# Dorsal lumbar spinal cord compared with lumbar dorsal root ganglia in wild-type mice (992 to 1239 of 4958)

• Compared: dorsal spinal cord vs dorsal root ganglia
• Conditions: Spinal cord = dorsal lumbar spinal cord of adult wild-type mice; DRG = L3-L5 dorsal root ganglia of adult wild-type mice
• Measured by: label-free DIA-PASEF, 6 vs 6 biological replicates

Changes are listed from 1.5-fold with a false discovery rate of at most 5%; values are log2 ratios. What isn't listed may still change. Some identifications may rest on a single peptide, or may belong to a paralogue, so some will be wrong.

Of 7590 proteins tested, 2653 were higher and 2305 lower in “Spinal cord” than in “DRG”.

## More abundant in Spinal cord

| gene | name | log2 fold change | replicates agreeing |
| --- | --- | --- | --- |
| Arpc1a | Actin-related protein 2/3 complex subunit 1A | +2.6 | 6/6 |
| Erc2 | ERC protein 2 | +2.6 | 6/6 |
| Efhd2 | EF-hand domain-containing protein D2 | +2.6 | 6/6 |
| Slc35g2 | Solute carrier family 35 member G2 | +2.6 | 6/6 |
| Eif2ak4 | eIF-2-alpha kinase GCN2 | +2.6 | 6/6 |
| Cdh10 | Cadherin-10 | +2.6 | 6/6 |
| Ngef | Ephexin-1 | +2.6 | 6/6 |
| Rnf141 | RING finger protein 141 | +2.6 | 6/6 |
| Rab3b | Ras-related protein Rab-3B | +2.5 | 6/6 |
| Gnao1 | Guanine nucleotide-binding protein G(o) subunit alpha | +2.5 | 6/6 |
| Ankib1 | Ankyrin repeat and IBR domain-containing protein 1 | +2.5 | 6/6 |
| Slc25a23 | Mitochondrial adenyl nucleotide antiporter SLC25A23 | +2.5 | 6/6 |
| Dlg3 | Disks large homolog 3 | +2.5 | 6/6 |
| Stxbp5 | Syntaxin-binding protein 5 | +2.5 | 6/6 |
| Soga1 |  | +2.5 | 6/6 |
| Josd2 | Josephin-2 | +2.5 | 6/6 |
| Tnr | Tenascin-R | +2.5 | 6/6 |
| Septin3 | Neuronal-specific septin-3 | +2.5 | 6/6 |
| Mtfr1l | Mitochondrial fission regulator 1-like | +2.5 | 6/6 |
| Atp6ap2 | Renin receptor | +2.5 | 6/6 |
| Eml1 | Echinoderm microtubule-associated protein-like 1 | +2.5 | 6/6 |
| Pgap1 | GPI inositol-deacylase | +2.5 | 6/6 |
| Actn3 | Alpha-actinin-3 | +2.5 | 3/3 |
| Hebp1 | Heme-binding protein 1 | +2.5 | 6/6 |
| Scamp5 | Secretory carrier-associated membrane protein 5 | +2.5 | 6/6 |
| Spred1 | Sprouty-related, EVH1 domain-containing protein 1 | +2.5 | 6/6 |
| Ndrg2 | Protein NDRG2 | +2.5 | 6/6 |
| Thnsl1 | Threonine synthase-like 1 | +2.5 | 6/6 |
| Nrxn1 |  | +2.5 | 6/6 |
| Rcan2 | Calcipressin-2 | +2.5 | 6/6 |
| Cryzl2 | Quinone oxidoreductase-like protein 2 | +2.5 | 6/6 |
| Smim12 | Small integral membrane protein 12 | +2.5 | 6/6 |
| Tagln2/Tagln3 | Transgelin-2 | +2.5 | 6/6 |
| Nos1 | Nitric oxide synthase 1 | +2.5 | 6/6 |
| Mfsd6 | Major facilitator superfamily domain-containing protein 6 | +2.5 | 6/6 |
| Tmem186 | Transmembrane protein 186 | +2.5 | 6/6 |
| Cap2 | Adenylyl cyclase-associated protein 2 | +2.5 | 6/6 |
| Acot11 | Acyl-coenzyme A thioesterase 11 | +2.4 | 6/6 |
| Fxyd7 | FXYD domain-containing ion transport regulator 7 | +2.4 | 6/6 |
| Aplp1 | Amyloid beta precursor like protein 1 | +2.4 | 6/6 |
| Ank2 | Ankyrin-2 | +2.4 | 6/6 |
| Grhpr | Glyoxylate reductase/hydroxypyruvate reductase | +2.4 | 6/6 |
| Gabra2 | Gamma-aminobutyric acid receptor subunit alpha-2 | +2.4 | 6/6 |
| Septin6 | Septin-6 | +2.4 | 6/6 |
| Vsnl1 | Visinin-like protein 1 | +2.4 | 6/6 |
| Tagln3 | Transgelin-3 | +2.4 | 6/6 |
| Kcnip4 | Kv channel-interacting protein 4 | +2.4 | 6/6 |
| Grm3 | Metabotropic glutamate receptor 3 | +2.4 | 6/6 |
| Sv2b | Synaptic vesicle glycoprotein 2B | +2.4 | 6/6 |
| Sirpa | Tyrosine-protein phosphatase non-receptor type substrate 1 | +2.4 | 6/6 |
| Mical3 | [F-actin]-monooxygenase MICAL3 | +2.4 | 6/6 |
| Fam120b | Constitutive coactivator of peroxisome proliferator-activated receptor gamma | +2.4 | 6/6 |
| Atp1a3 | Sodium/potassium-transporting ATPase subunit alpha-3 | +2.4 | 6/6 |
| Bin1 | Myc box-dependent-interacting protein 1 | +2.4 | 6/6 |
| Ablim3 | Actin-binding LIM protein 3 | +2.4 | 6/6 |
| Hcn2 | Potassium/sodium hyperpolarization-activated cyclic nucleotide-gated channel 2 | +2.4 | 6/6 |
| Me3 | NADP-dependent malic enzyme, mitochondrial | +2.4 | 6/6 |
| Aldh1l2 | Mitochondrial 10-formyltetrahydrofolate dehydrogenase | +2.4 | 6/6 |
| Ppif | Peptidyl-prolyl cis-trans isomerase F, mitochondrial | +2.4 | 6/6 |
| Sdsl | Serine dehydratase-like | +2.4 | 6/6 |
| Atat1 | Alpha-tubulin N-acetyltransferase 1 | +2.4 | 6/6 |
| Pde4d | 3',5'-cyclic-AMP phosphodiesterase 4D | +2.4 | 6/6 |
| Prxl2a | Peroxiredoxin-like 2A | +2.4 | 6/6 |
| Gnb5 | Guanine nucleotide-binding protein subunit beta-5 | +2.3 | 6/6 |

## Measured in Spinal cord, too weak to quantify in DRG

| gene | protein name | replicates detected |
| --- | --- | --- |
| Cpne9 | Copine-9 | 6/6 |
| B3galt5 | Beta-1,3-galactosyltransferase 5 | 6/6 |
| Cntnap5a | Contactin-associated protein like 5-1 | 6/6 |
| Glra3 | Glycine receptor subunit alpha-3 | 6/6 |
| Sgsm2 | Small G protein signaling modulator 2 | 6/6 |
| Minar1 | Major intrinsically disordered Notch2-binding receptor 1 | 6/6 |
| Kctd4 | BTB/POZ domain-containing protein KCTD4 | 6/6 |
| Aagab | Alpha- and gamma-adaptin-binding protein p34 | 5/6 |
| Adcy3 | Adenylate cyclase type 3 | 6/6 |
| Ddr1 | Epithelial discoidin domain-containing receptor 1 | 6/6 |
| Kcnc2 | Voltage-gated potassium channel KCNC2 | 6/6 |
| Nmnat3 | Nicotinamide/nicotinic acid mononucleotide adenylyltransferase 3 | 6/6 |
| Xpr1 |  | 6/6 |
| Adhfe1 | Hydroxyacid-oxoacid transhydrogenase, mitochondrial | 6/6 |
| Tmeff1 | Tomoregulin-1 | 6/6 |
| Lingo2 | Leucine-rich repeat and immunoglobulin-like domain-containing nogo receptor-interacting protein 2 | 6/6 |
| Gpr162 | Probable G-protein coupled receptor 162 | 6/6 |
| Sorcs3 | VPS10 domain-containing receptor SorCS3 | 6/6 |
| Kirrel3 | Kin of IRRE-like protein 3 | 6/6 |
| Nudt15 | Nucleotide triphosphate diphosphatase NUDT15 | 6/6 |
| Lhfpl3 | LHFPL tetraspan subfamily member 3 protein | 5/6 |
| S1pr5 | Sphingosine 1-phosphate receptor 5 | 6/6 |
| Slc7a3 | Cationic amino acid transporter 3 | 6/6 |
| Snn | Stannin | 6/6 |
| Lage3 | EKC/KEOPS complex subunit Lage3 | 6/6 |
| Epha4 | Ephrin type-A receptor 4 | 6/6 |
| Hapln3 | Hyaluronan and proteoglycan link protein 3 | 6/6 |
| Ngb | Neuroglobin | 6/6 |
| Sipa1l3 | Signal-induced proliferation-associated 1-like protein 3 | 6/6 |
| Hoxb8 | Homeobox protein Hox-B8 | 6/6 |
| Shank2 | SH3 and multiple ankyrin repeat domains protein 2 | 6/6 |
| Slc35d3 | Solute carrier family 35 member D3 | 6/6 |
| Agbl4 | Cytosolic carboxypeptidase 6 | 6/6 |
| Lrrtm4 | Leucine-rich repeat transmembrane neuronal protein 4 | 6/6 |
| Oxt | Oxytocin-neurophysin 1 | 6/6 |
| Wnk3 | Serine/threonine-protein kinase WNK3 | 6/6 |
| Plch2 | 1-phosphatidylinositol 4,5-bisphosphate phosphodiesterase eta-2 | 6/6 |
| Cdh20 | Cadherin-20 | 6/6 |
| Grin2a | Glutamate receptor ionotropic, NMDA 2A | 6/6 |
| Nts | Neurotensin/neuromedin N | 6/6 |
| Ggt1 | Glutathione hydrolase 1 proenzyme | 6/6 |
| Tprn | Taperin | 6/6 |
| Cacng4 | Voltage-dependent calcium channel gamma-4 subunit | 6/6 |
| Nudt8 | Mitochondrial coenzyme A diphosphatase NUDT8 | 6/6 |
| Kiaa1549 | UPF0606 protein KIAA1549 | 6/6 |
| Ccdc85c | Coiled-coil domain-containing protein 85C | 6/6 |
| Vangl2 | Vang-like protein 2 | 6/6 |
| Sfxn4 | Sideroflexin-4 | 6/6 |
| Ttc9b | Tetratricopeptide repeat protein 9B | 6/6 |
| Rhpn2 | Rhophilin-2 | 6/6 |
| Cacnb2/Cacnb3/Cacnb4 | Voltage-dependent L-type calcium channel subunit beta-2 | 6/6 |
| Lrtm2 | Leucine-rich repeat and transmembrane domain-containing protein 2 | 6/6 |
| Plpp4 | Phospholipid phosphatase 4 | 6/6 |
| Ntsr2 | Neurotensin receptor type 2 | 6/6 |
| Ano4 | Anoctamin-4 | 6/6 |
| Rhbdl3 | Rhomboid-related protein 3 | 6/6 |
| Pde9a | High affinity cGMP-specific 3',5'-cyclic phosphodiesterase 9A | 6/6 |
| Pmch | Pro-MCH | 6/6 |
| Slc13a5 | Na(+)/citrate cotransporter | 6/6 |
| Ccsap | Centriole, cilia and spindle-associated protein | 6/6 |
| Rhoq | Rho-related GTP-binding protein RhoQ | 6/6 |
| Rgs20 | Regulator of G-protein signaling 20 | 6/6 |
| Slitrk5 | SLIT and NTRK-like protein 5 | 6/6 |
| Mtus2 | Microtubule-associated tumor suppressor candidate 2 homolog | 6/6 |
| Cntn6 | Contactin-6 | 6/6 |

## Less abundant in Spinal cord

| gene | protein name | log2 fold change | replicates agreeing |
| --- | --- | --- | --- |
| Rab32 | Ras-related protein Rab-32 | -2.3 | 5/5 |
| Igf2r | Cation-independent mannose-6-phosphate receptor | -2.3 | 6/6 |
| Ostc | Oligosaccharyltransferase complex subunit OSTC | -2.3 | 6/6 |
| Fabp4 | Fatty acid-binding protein, adipocyte | -2.3 | 6/6 |
| Arhgap24 | Rho GTPase-activating protein 24 | -2.3 | 6/6 |
| Man1a2 | Mannosyl-oligosaccharide 1,2-alpha-mannosidase IB | -2.3 | 6/6 |
| Pcolce | Procollagen C-endopeptidase enhancer 1 | -2.3 | 2/2 |
| Serpina3n | Serine protease inhibitor A3N | -2.3 | 6/6 |
| Nop16 | Nucleolar protein 16 | -2.3 | 6/6 |
| Dhx36 | ATP-dependent DNA/RNA helicase DHX36 | -2.3 | 6/6 |
| Sod3 | Extracellular superoxide dismutase [Cu-Zn] | -2.3 | 6/6 |
| Paqr9 | Membrane progesterone receptor epsilon | -2.3 | 6/6 |
| Exosc9 | Exosome complex component RRP45 | -2.3 | 6/6 |
| Ttc5 | Tetratricopeptide repeat protein 5 | -2.3 | 6/6 |
| Isg15 | Ubiquitin-like protein ISG15 | -2.3 | 6/6 |
| Manba | Beta-mannosidase | -2.3 | 6/6 |
| F2 | Prothrombin | -2.3 | 4/4 |
| Mars1 | Methionine--tRNA ligase, cytoplasmic | -2.3 | 6/6 |
| Itgb1 | Integrin beta-1 | -2.3 | 6/6 |
| Grn | Progranulin | -2.3 | 5/5 |
| Grik1 | Glutamate receptor ionotropic, kainate 1 | -2.3 | 3/3 |
| Cd151 | CD151 antigen | -2.2 | 6/6 |
| Eef1b | Elongation factor 1-beta | -2.2 | 6/6 |
| Magee1 | Melanoma-associated antigen E1 | -2.2 | 6/6 |
| C4b | Complement C4-B | -2.2 | 6/6 |
| Lsm14b | Protein LSM14 homolog B | -2.2 | 6/6 |
| Znf22 | Zinc finger protein 22 | -2.2 | 6/6 |
| Mical1 | [F-actin]-monooxygenase MICAL1 | -2.2 | 6/6 |
| Spg11 | Spatacsin | -2.2 | 6/6 |
| Lmna | Prelamin-A/C | -2.2 | 6/6 |
| Itpr1/Itpr2/Itpr3 | Inositol 1,4,5-trisphosphate-gated calcium channel ITPR1 | -2.2 | 6/6 |
| Scg3 | Secretogranin-3 | -2.2 | 6/6 |
| Xrcc1 | DNA repair protein XRCC1 | -2.2 | 6/6 |
| Pnkp | Bifunctional polynucleotide phosphatase/kinase | -2.2 | 6/6 |
| Tm9sf3 | Transmembrane 9 superfamily member 3 | -2.2 | 6/6 |
| Sptlc2 | Serine palmitoyltransferase 2 | -2.2 | 6/6 |
| Tnks1bp1 | 182 kDa tankyrase-1-binding protein | -2.2 | 6/6 |
| Bag3 | BAG family molecular chaperone regulator 3 | -2.2 | 6/6 |
| Parp3 | Protein mono-ADP-ribosyltransferase PARP3 | -2.2 | 6/6 |
| Eef1akmt1 | EEF1A lysine methyltransferase 1 | -2.2 | 6/6 |
| Ces1c | Carboxylesterase 1C | -2.2 | 6/6 |
| Zdhhc17 | Palmitoyltransferase ZDHHC17 | -2.2 | 6/6 |
| Prkg1 | cGMP-dependent protein kinase 1 | -2.2 | 6/6 |
| Ptbp3 | Polypyrimidine tract-binding protein 3 | -2.2 | 6/6 |
| Fga | Fibrinogen alpha chain | -2.2 | 6/6 |
| Dysf | Dysferlin | -2.2 | 6/6 |
| Spats2 | Spermatogenesis-associated serine-rich protein 2 | -2.2 | 6/6 |
| Ptk7 | Inactive tyrosine-protein kinase 7 | -2.2 | 6/6 |
| Fxr1 | RNA-binding protein FXR1 | -2.2 | 6/6 |
| Dmd | Dystrophin | -2.2 | 6/6 |
| Plod3 | Multifunctional procollagen lysine hydroxylase and glycosyltransferase LH3 | -2.2 | 5/5 |
| Dnaaf5 | Dynein axonemal assembly factor 5 | -2.1 | 6/6 |
| Tspan31 | Tetraspanin-31 | -2.1 | 6/6 |
| Calca |  | -2.1 | 6/6 |
| Ubr5 | E3 ubiquitin-protein ligase UBR5 | -2.1 | 6/6 |
| Cers4 | Ceramide synthase 4 | -2.1 | 5/5 |
| Crtc3 | CREB-regulated transcription coactivator 3 | -2.1 | 6/6 |
| Mug1 | Murinoglobulin-1 | -2.1 | 6/6 |
| Thoc6 | THO complex subunit 6 homolog | -2.1 | 6/6 |
| Sel1l | Protein sel-1 homolog 1 | -2.1 | 6/6 |
| Ilk | Scaffold protein ILK | -2.1 | 6/6 |
| Synm | Synemin | -2.1 | 6/6 |
| Rpn2 | Dolichyl-diphosphooligosaccharide--protein glycosyltransferase subunit 2 | -2.1 | 6/6 |
| Ctsz | Cathepsin Z | -2.1 | 6/6 |
| Igfbp7 | Insulin-like growth factor-binding protein 7 | -2.1 | 6/6 |

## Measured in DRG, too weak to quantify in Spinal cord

| gene | protein name | replicates detected |
| --- | --- | --- |
| Gtf3c2 | General transcription factor 3C polypeptide 2 | 6/6 |
| Champ1 | Chromosome alignment-maintaining phosphoprotein 1 | 6/6 |
| Topbp1 | DNA topoisomerase 2-binding protein 1 | 5/6 |
| Fut11 | GDP-fucose protein O-fucosyltransferase 4 | 6/6 |
| Plcd3 | 1-phosphatidylinositol 4,5-bisphosphate phosphodiesterase delta-3 | 6/6 |
| Lyz2 | Lysozyme C-2 | 5/6 |
| Idua | Alpha-L-iduronidase | 6/6 |
| Rpp40 | Ribonuclease P protein subunit p40 | 6/6 |
| Rnf2 | E3 ubiquitin-protein ligase RING2 | 6/6 |
| Oasl1 | 2'-5'-oligoadenylate synthase-like protein 1 | 5/6 |
| Syne3 | Nesprin-3 | 6/6 |
| Ndfip1 | NEDD4 family-interacting protein 1 | 6/6 |
| Itga5 | Integrin alpha-5 | 6/6 |
| Casp6 | Caspase-6 | 6/6 |
| Scara3 | Scavenger receptor class A member 3 | 6/6 |
| Hyls1 | Centriolar and ciliogenesis-associated protein HYLS1 | 5/6 |
| Tubgcp5 | Gamma-tubulin complex component 5 | 6/6 |
| Bbln | Bublin coiled-coil protein | 6/6 |
| Mpzl2 | Myelin protein zero-like protein 2 | 6/6 |
| Cd36 | Platelet glycoprotein 4 | 6/6 |
| Cyb5r2 | NADH-cytochrome b5 reductase 2 | 6/6 |
| Dnajc14 | DnaJ homolog subfamily C member 14 | 6/6 |
| Ifi204 | Interferon-activable protein 204 | 6/6 |
| Usp16 | Ubiquitin carboxyl-terminal hydrolase 16 | 6/6 |
| Reck | Reversion-inducing cysteine-rich protein with Kazal motifs | 6/6 |
| Cpn2 | Carboxypeptidase N subunit 2 | 6/6 |
| Fcf1 | rRNA-processing protein FCF1 homolog | 5/6 |
| Ppp1r1a | Protein phosphatase 1 regulatory subunit 1A | 6/6 |
| Tor1aip2 |  | 6/6 |
| Rac2 | Ras-related C3 botulinum toxin substrate 2 | 6/6 |
| Ssx2ip | Afadin- and alpha-actinin-binding protein | 6/6 |
| Mcub | Calcium uniporter regulatory subunit MCUb, mitochondrial | 6/6 |
| Mndal | Myeloid cell nuclear differentiation antigen-like protein | 6/6 |
| Rhbdf2 | Inactive rhomboid protein 2 | 6/6 |
| Klhl42 | Kelch-like protein 42 | 5/6 |
| Slc22a3 | Solute carrier family 22 member 3 | 6/6 |
| Gtf2h2 | General transcription factor IIH subunit 2 | 6/6 |
| Mmrn2 | Multimerin-2 | 6/6 |
| Pigz | GPI alpha-1,2-mannosyltransferase 4 | 6/6 |
| Cd68 | Macrosialin | 5/6 |
| Ttll1 | Polyglutamylase complex subunit TTLL1 | 6/6 |
| Cyp39a1 | 24-hydroxycholesterol 7-alpha-hydroxylase | 6/6 |
| Parm1 | Prostate androgen-regulated mucin-like protein 1 homolog | 6/6 |
| Dtx3l | E3 ubiquitin-protein ligase DTX3L | 6/6 |
| Med12 | Mediator of RNA polymerase II transcription subunit 12 | 6/6 |
| Rfx1 | MHC class II regulatory factor RFX1 | 6/6 |
| Cetn1/Cetn2 | Centrin-1 | 6/6 |
| Irak1 | Interleukin-1 receptor-associated kinase 1 | 5/6 |
| Nfkb2 | Nuclear factor NF-kappa-B p100 subunit | 6/6 |
| Mmp2 | 72 kDa type IV collagenase | 6/6 |
| Cpeb4 | Cytoplasmic polyadenylation element-binding protein 4 | 6/6 |
| Med27 | Mediator of RNA polymerase II transcription subunit 27 | 6/6 |
| Mrgprf | Mas-related G-protein coupled receptor member F | 6/6 |
| Ube2j2 | Ubiquitin-conjugating enzyme E2 J2 | 6/6 |